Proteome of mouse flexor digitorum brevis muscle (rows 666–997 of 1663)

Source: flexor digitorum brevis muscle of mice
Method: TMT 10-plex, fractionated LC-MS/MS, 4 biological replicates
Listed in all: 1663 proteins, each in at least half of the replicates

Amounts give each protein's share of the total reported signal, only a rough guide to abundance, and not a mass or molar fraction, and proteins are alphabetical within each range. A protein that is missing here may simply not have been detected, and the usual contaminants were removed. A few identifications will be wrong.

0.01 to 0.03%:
Acad8, Isobutyryl-CoA dehydrogenase, mitochondrial
Acad9, Complex I assembly factor ACAD9, mitochondrial
Acta2, Actin, aortic smooth muscle
Actr3, Actin-related protein 3
Adprhl1, Inactive ADP-ribosyltransferase ARH2
Afg3l2, Mitochondrial inner membrane m-AAA protease component AFG3L2
Agpat3, 1-acyl-sn-glycerol-3-phosphate acyltransferase gamma
Akr7a2, Aflatoxin B1 aldehyde reductase member 2
Anp32a, Acidic leucine-rich nuclear phosphoprotein 32 family member A
Anxa3, Annexin A3
Aoc3, Amine oxidase [copper-containing] 3
Apeh, Acylamino-acid-releasing enzyme
Apobec2, C->U-editing enzyme APOBEC-2
Apoo, MICOS complex subunit Mic26
Apool, MICOS complex subunit Mic27
Aprt, Adenine phosphoribosyltransferase
Arf3, ADP-ribosylation factor 3
Arl6ip5, PRA1 family protein 3
Arl8b, ADP-ribosylation factor-like protein 8B
Arpc2, Actin-related protein 2/3 complex subunit 2
Arpc4, Actin-related protein 2/3 complex subunit 4
Asrgl1, Isoaspartyl peptidase/L-asparaginase
Atad1, Outer mitochondrial transmembrane helix translocase
Atp2b1, Plasma membrane calcium-transporting ATPase 1
Atp5mf, ATP synthase F(0) complex subunit f, mitochondrial
Atp6v1a, V-type proton ATPase catalytic subunit A
Auh, Methylglutaconyl-CoA hydratase, mitochondrial
Bcam, Basal cell adhesion molecule
Bcap29, B-cell receptor-associated protein 29
Bcat2, Branched-chain-amino-acid aminotransferase, mitochondrial
Blmh, Bleomycin hydrolase
Blvrb, Flavin reductase (NADPH)
C1qbp, Complement component 1 Q subcomponent-binding protein, mitochondrial
Calu, Calumenin
Camk2b, Calcium/calmodulin-dependent protein kinase type II subunit beta
Camk2g, Calcium/calmodulin-dependent protein kinase type II subunit gamma
Cand1, Cullin-associated NEDD8-dissociated protein 1
Capg, Macrophage-capping protein
Capn3, Calpain-3
Capns1, Calpain small subunit 1
Capzb, F-actin-capping protein subunit beta
Cat, Catalase
Cbr1, Carbonyl reductase [NADPH] 1
Cd34, Hematopoietic progenitor cell antigen CD34
Cd36, Platelet glycoprotein 4
Cfh, Complement factor H
Chchd2, Coiled-coil-helix-coiled-coil-helix domain-containing protein 2
Clta, Clathrin light chain A
Cmpk1, UMP-CMP kinase
Cnbp, CCHC-type zinc finger nucleic acid binding protein
Col15a1, Collagen alpha-1(XV) chain
Copb2, Coatomer subunit beta'
Coq6, Ubiquinone biosynthesis monooxygenase COQ6, mitochondrial
Coq9, Ubiquinone biosynthesis protein COQ9, mitochondrial
Coro1c, Coronin-1C
Coro6, Coronin-6
Cox7c, Cytochrome c oxidase subunit 7C, mitochondrial
Cpt2, Carnitine O-palmitoyltransferase 2, mitochondrial
Crip2, Cysteine-rich protein 2
Csde1, Cold shock domain-containing protein E1
Cul5, Cullin-5
Cyb5r1, NADH-cytochrome b5 reductase 1
Czib, CXXC motif containing zinc binding protein
Dctn1, Dynactin subunit 1
Dctn2, Dynactin subunit 2
Dcun1d2, DCN1-like protein 2
Ddost, Dolichyl-diphosphooligosaccharide--protein glycosyltransferase 48 kDa subunit
Ddt, D-dopachrome decarboxylase
Ddx1, ATP-dependent RNA helicase DDX1
Ddx6, Probable ATP-dependent RNA helicase DDX6
Dhdh, Trans-1,2-dihydrobenzene-1,2-diol dehydrogenase
Dhrs4, Dehydrogenase/reductase SDR family member 4
Diaph1, Protein diaphanous homolog 1
Dnajb4, DnaJ homolog subfamily B member 4
Dysf, Dysferlin
Eef1b, Elongation factor 1-beta
Eef1d, Elongation factor 1-delta
Eif2s3x, Eukaryotic translation initiation factor 2 subunit 3, X-linked
Eif3c, Eukaryotic translation initiation factor 3 subunit C
Eif3i, Eukaryotic translation initiation factor 3 subunit I
Eif4a1, Eukaryotic initiation factor 4A-I
Eif4a2, Eukaryotic initiation factor 4A-II
Eloc, Elongin-C
Eml1, Echinoderm microtubule-associated protein-like 1
Eml2, Echinoderm microtubule-associated protein-like 2
Fbln5, Fibulin-5
Fdx1, Adrenodoxin, mitochondrial
Gdi1, Rab GDP dissociation inhibitor alpha
Glod4, Glyoxalase domain-containing protein 4
Glul, Glutamine synthetase
Gmpr, GMP reductase 1
Gnai2, Guanine nucleotide-binding protein G(i) subunit alpha-2
Gps1, COP9 signalosome complex subunit 1
Gpx4, Phospholipid hydroperoxide glutathione peroxidase GPX4
Grb2, Growth factor receptor-bound protein 2
Gspt1, Eukaryotic peptide chain release factor GTP-binding subunit ERF3A
Gsta4, Glutathione S-transferase A4
Gstk1, Glutathione S-transferase kappa 1
H1-1, Histone H1.1
H1-4, Histone H1.4
H2az1, Histone H2A.Z
H3-5, Histone H3.3C
Hagh, Hydroxyacylglutathione hydrolase, mitochondrial
Hars1, Histidine--tRNA ligase, cytoplasmic
Hdlbp, Vigilin
Hint2, Adenosine 5'-monophosphoramidase HINT2
Hmgn3, High mobility group nucleosome-binding domain-containing protein 3
Hnrnpc, Heterogeneous nuclear ribonucleoproteins C1/C2
Hnrnpd, Heterogeneous nuclear ribonucleoprotein D0
Hnrnph1, Heterogeneous nuclear ribonucleoprotein H
Hsd17b10, 3-hydroxyacyl-CoA dehydrogenase type-2
Hspb2, Heat shock protein beta-2
Hspb3, Heat shock protein beta-3
Iars2, Isoleucine--tRNA ligase, mitochondrial
Iqgap1, Ras GTPase-activating-like protein IQGAP1
Itga7, Integrin alpha-7
Kif5b, Kinesin-1 heavy chain
Ktn1, Kinectin
Kyat1, Kynurenine--oxoglutarate transaminase 1
Lamp1, Lysosome-associated membrane glycoprotein 1
Lap3, Cytosol aminopeptidase
Lasp1, LIM and SH3 domain protein 1
Lin7a, Protein lin-7 homolog A
Lmod2, Leiomodin-2
Lrp1, Prolow-density lipoprotein receptor-related protein 1
Map1b, Microtubule-associated protein 1B
Map2k3, Dual specificity mitogen-activated protein kinase kinase 3
Map2k4, Dual specificity mitogen-activated protein kinase kinase 4
Map3k20, Mitogen-activated protein kinase kinase kinase 20
Mapk12, Mitogen-activated protein kinase 12
Mccc1, Methylcrotonoyl-CoA carboxylase subunit alpha, mitochondrial
Mcu, Calcium uniporter protein, mitochondrial
Metap2, Methionine aminopeptidase 2
Mfap5, Microfibrillar-associated protein 5
Mfge8, Lactadherin
Micos13, MICOS complex subunit MIC13
Mlec, Malectin
Mpc1, Mitochondrial pyruvate carrier 1
Mtarc2, Mitochondrial amidoxime reducing component 2
Mtch2, Mitochondrial carrier homolog 2
Mthfd1, C-1-tetrahydrofolate synthase, cytoplasmic
Mustn1, Musculoskeletal embryonic nuclear protein 1
Mvp, Major vault protein
Myo18a, Unconventional myosin-XVIIIa
Myoz3, Myozenin-3
Nans, N-acetylneuraminate-9-phosphate synthase
Nap1l4, Nucleosome assembly protein 1-like 4
Nars1, Asparagine--tRNA ligase, cytoplasmic
Ndufa11, NADH dehydrogenase [ubiquinone] 1 alpha subcomplex subunit 11
Ndufa12, NADH dehydrogenase [ubiquinone] 1 alpha subcomplex subunit 12
Ndufa13, NADH dehydrogenase [ubiquinone] 1 alpha subcomplex subunit 13
Ndufab1, Acyl carrier protein, mitochondrial
Ndufb1, NADH dehydrogenase [ubiquinone] 1 beta subcomplex subunit 1
Ndufb3, NADH dehydrogenase [ubiquinone] 1 beta subcomplex subunit 3
Ndufb4, NADH dehydrogenase [ubiquinone] 1 beta subcomplex subunit 4
Ndufb9, NADH dehydrogenase [ubiquinone] 1 beta subcomplex subunit 9
Ndufs5, NADH dehydrogenase [ubiquinone] iron-sulfur protein 5
Ndufs7, NADH dehydrogenase [ubiquinone] iron-sulfur protein 7, mitochondrial
Ndufv3, NADH dehydrogenase [ubiquinone] flavoprotein 3, mitochondrial
Nedd4, E3 ubiquitin-protein ligase NEDD4
Nes, Nestin
Nit2, Omega-amidase NIT2
Nploc4, Nuclear protein localization protein 4 homolog
Oplah, 5-oxoprolinase
Otub1, Ubiquitin thioesterase OTUB1
Pacsin2, Protein kinase C and casein kinase substrate in neurons protein 2
Paics, Bifunctional phosphoribosylaminoimidazole carboxylase/phosphoribosylaminoimidazole succinocarboxamide synthetase
Palld, Palladin
Parvb, Beta-parvin
Pc, Pyruvate carboxylase, mitochondrial
Pcca, Propionyl-CoA carboxylase alpha chain, mitochondrial
Pdap1, 28 kDa heat- and acid-stable phosphoprotein
Pdk2, [Pyruvate dehydrogenase (acetyl-transferring)] kinase isozyme 2, mitochondrial
Pdlim7, PDZ and LIM domain protein 7
Pdp1, [Pyruvate dehydrogenase [acetyl-transferring]]-phosphatase 1, mitochondrial
Pdpr, Pyruvate dehydrogenase phosphatase regulatory subunit, mitochondrial
Pea15, Astrocytic phosphoprotein PEA-15
Pgp, Glycerol-3-phosphate phosphatase
Phkg1, Phosphorylase b kinase gamma catalytic chain, skeletal muscle/heart isoform
Phpt1, 14 kDa phosphohistidine phosphatase
Pitpna, Phosphatidylinositol transfer protein alpha isoform
Pitrm1, Presequence protease, mitochondrial
Plaa, Phospholipase A-2-activating protein
Plg, Plasminogen
Pls3, Plastin-3
Ppp1ca, Serine/threonine-protein phosphatase PP1-alpha catalytic subunit
Ppp1cb, Serine/threonine-protein phosphatase PP1-beta catalytic subunit
Ppp1r7, Protein phosphatase 1 regulatory subunit 7
Ppp2r2a, Serine/threonine-protein phosphatase 2A 55 kDa regulatory subunit B alpha isoform
Ppp3ca, Protein phosphatase 3 catalytic subunit alpha
Prkaca, cAMP-dependent protein kinase catalytic subunit alpha
Prps1, Ribose-phosphate pyrophosphokinase 1
Psma2, Proteasome subunit alpha type-2
Psma5, Proteasome subunit alpha type-5
Psmb2, Proteasome subunit beta type-2
Psmb4, Proteasome subunit beta type-4
Psmb5, Proteasome subunit beta type-5
Psmb6, Proteasome subunit beta type-6
Psmc1, 26S proteasome regulatory subunit 4
Psmd12, 26S proteasome non-ATPase regulatory subunit 12
Psmd14, 26S proteasome non-ATPase regulatory subunit 14
Psmd8, 26S proteasome non-ATPase regulatory subunit 8
Ptbp1, Polypyrimidine tract-binding protein 1
Ptges3, Prostaglandin E synthase 3
Ptms, Parathymosin
Pura, Transcriptional activator protein Pur-alpha
Rab10, Ras-related protein Rab-10
Rab14, Ras-related protein Rab-14
Rab2a, Ras-related protein Rab-2A
Rad23a, UV excision repair protein RAD23 homolog A
Rpl11, Large ribosomal subunit protein uL5
Rpl13a, Large ribosomal subunit protein uL13
Rpl14, Large ribosomal subunit protein eL14
Rpl18, Large ribosomal subunit protein eL18
Rpl18a, Large ribosomal subunit protein eL20
Rpl19, Large ribosomal subunit protein eL19
Rpl22, Large ribosomal subunit protein eL22
Rpl28, Large ribosomal subunit protein eL28
Rpl29, Large ribosomal subunit protein eL29
Rpl34, Large ribosomal subunit protein eL34
Rpl35a, Large ribosomal subunit protein eL33
Rpl36, Large ribosomal subunit protein eL36
Rpl36a, Large ribosomal subunit protein eL42
Rpl37a, Large ribosomal subunit protein eL43
Rps10, Small ribosomal subunit protein eS10
Rps14, Small ribosomal subunit protein uS11
Rps20, Small ribosomal subunit protein uS10
Rps27, Small ribosomal subunit protein eS27
Rps28, Small ribosomal subunit protein eS28
Rtn2, Reticulon-2
RTRAF, RNA transcription, translation and transport factor protein
S100a13, Protein S100-A13
Samm50, Sorting and assembly machinery component 50 homolog
Sars1, Serine--tRNA ligase, cytoplasmic
Scrn3, Secernin-3
Sec22b, Vesicle-trafficking protein SEC22b
Sec23a, Protein transport protein Sec23A
Septin2, Septin-2
Septin7, Septin-7
Serpina1d, Alpha-1-antitrypsin 1-4
Serpinh1, Serpin H1
Sgca, Alpha-sarcoglycan
Sh3bgrl, Adapter Sh3bgrl
Skp1, S-phase kinase-associated protein 1
Slc25a20, Mitochondrial carnitine/acylcarnitine carrier protein
Smpx, Small muscular protein
Sms, Spermine synthase
Smtnl2, Smoothelin-like protein 2
Sncg, Gamma-synuclein
Snx3, Sorting nexin-3
Sri, Sorcin
Stat5b, Signal transducer and activator of transcription 5B
Stbd1, Starch-binding domain-containing protein 1
Stim1, Stromal interaction molecule 1
Strap, Serine-threonine kinase receptor-associated protein
Suclg2, Succinate--CoA ligase [GDP-forming] subunit beta, mitochondrial
Syncrip, Heterogeneous nuclear ribonucleoprotein Q
Sypl1, Synaptophysin-like protein 1
Tfam, Transcription factor A, mitochondrial
Tfrc, Transferrin receptor protein 1
Thbs1, Thrombospondin-1
Tmem38a, Trimeric intracellular cation channel type A
Tmpo, Lamina-associated polypeptide 2, isoforms beta/delta/epsilon/gamma
Tpp2, Tripeptidyl-peptidase 2
Trap1, Heat shock protein 75 kDa, mitochondrial
Trip10, Cdc42-interacting protein 4
Tsnax, Translin-associated protein X
Tubb3, Tubulin beta-3 chain
Tubb5, Tubulin beta-5 chain
Twf2, Twinfilin-2
Txlnb, Beta-taxilin
Txnrd1, Thioredoxin reductase 1, cytoplasmic
Ube2d1, Ubiquitin-conjugating enzyme E2 D1
Ube2n, Ubiquitin-conjugating enzyme E2 N
Uggt1, UDP-glucose:glycoprotein glucosyltransferase 1
Uqcrh, Cytochrome b-c1 complex subunit 6, mitochondrial
Uqcrq, Cytochrome b-c1 complex subunit 8
Uso1, General vesicular transport factor p115
Vapb, Vesicle-associated membrane protein-associated protein B
Vat1, Synaptic vesicle membrane protein VAT-1 homolog
Vps29, Vacuolar protein sorting-associated protein 29
Xpnpep1, Xaa-Pro aminopeptidase 1
Yars1, Tyrosine--tRNA ligase, cytoplasmic
Ywhab, 14-3-3 protein beta/alpha
Ywhah, 14-3-3 protein eta
Ywhaq, 14-3-3 protein theta
Zmpste24, CAAX prenyl protease 1 homolog

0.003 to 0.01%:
Acot2, Acyl-coenzyme A thioesterase 2, mitochondrial
Ak2, Adenylate kinase 2, mitochondrial
Ank1, Ankyrin-1
Atox1, Copper transport protein ATOX1
Bzw2, eIF5-mimic protein 1
Cab39, Calcium-binding protein 39
Cdnf, Cerebral dopamine neurotrophic factor
Cisd2, CDGSH iron-sulfur domain-containing protein 2
Ckap4, Cytoskeleton-associated protein 4
Clu, Clusterin
Cops2, COP9 signalosome complex subunit 2
Dnpep, Aspartyl aminopeptidase
Ecpas, Proteasome adapter and scaffold protein ECM29
Eif3b, Eukaryotic translation initiation factor 3 subunit B
Fam136a, Protein FAM136A
Fbl, rRNA 2'-O-methyltransferase fibrillarin
Fis1, Mitochondrial fission 1 protein
Glrx5, Glutaredoxin-related protein 5, mitochondrial
Hibadh, 3-hydroxyisobutyrate dehydrogenase, mitochondrial
Hsdl2, Hydroxysteroid dehydrogenase-like protein 2
Ipo7, Importin-7
Khdrbs1, KH domain-containing, RNA-binding, signal transduction-associated protein 1
Map2k6, Dual specificity mitogen-activated protein kinase kinase 6
Marcks, Myristoylated alanine-rich C-kinase substrate
Mpi, Mannose-6-phosphate isomerase
Mrc1, Macrophage mannose receptor 1
Niban1, Protein Niban 1
Opa1, Dynamin-like GTPase OPA1, mitochondrial
Oxsr1, Serine/threonine-protein kinase OSR1
Pabpc1, Polyadenylate-binding protein 1
Parp3, Protein mono-ADP-ribosyltransferase PARP3
Pcbp2, Poly(rC)-binding protein 2
Pccb, Propionyl-CoA carboxylase beta chain, mitochondrial
Pdlim5, PDZ and LIM domain protein 5
Pgls, 6-phosphogluconolactonase
Ppa2, Inorganic pyrophosphatase 2, mitochondrial
Ppp3r1, Calcineurin subunit B type 1
Ptges2, Prostaglandin E synthase 2
Ptgr2, Prostaglandin reductase 2
Pxn, Paxillin
Rpl21, Large ribosomal subunit protein eL21
Rpl23, Large ribosomal subunit protein uL14
Rpl32, Large ribosomal subunit protein eL32
Sarnp, SAP domain-containing ribonucleoprotein
Tpd52l2, Tumor protein D54